**glyQ – Glycine--tRNA ligase alpha subunit in Bacillus subtilis [P54380]**

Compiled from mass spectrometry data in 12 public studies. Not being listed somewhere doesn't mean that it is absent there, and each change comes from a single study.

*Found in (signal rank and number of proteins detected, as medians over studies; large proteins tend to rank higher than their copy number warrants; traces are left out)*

cultured cells: #350 of 1700 (8 studies, middle half 260 to 470)
pellicle biofilm: #440 of 2500 (1 study)
spores and germinating cells: #390 of 1500 (1 study)
spores: #490 of 1500 (2 studies, 390 to 580)

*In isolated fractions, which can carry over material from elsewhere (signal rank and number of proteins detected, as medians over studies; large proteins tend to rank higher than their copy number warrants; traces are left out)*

cultured cells, soluble fraction: #280 of 1700 (1 study)

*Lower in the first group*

3% ethanol (60 min) vs untreated, in rsbRA/rsbS stop-codon strain — Bacillus subtilis PY79 cells with stop codons in rsbRA and rsbS and deletion of other stressosome components — 1.7x (n=3)
60 min at 54 °C vs before heat shock, wild type — Bacillus subtilis cultures grown in LB medium at 37 °C — 1.7x (n=3)